Xenopus tropicalis psmd3, Proteasome 26S subunit, non-ATPase 3

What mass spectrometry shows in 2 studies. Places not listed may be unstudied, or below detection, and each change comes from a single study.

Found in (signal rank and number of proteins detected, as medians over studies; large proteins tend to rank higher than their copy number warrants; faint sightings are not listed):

- embryo  no. 200 of 1900 (1 study)
- toe tip with claw  no. 870 of 2100 (1 study)
- toe tip  no. 950 of 2300 (1 study)
- back skin  no. 930 of 2100 (1 study)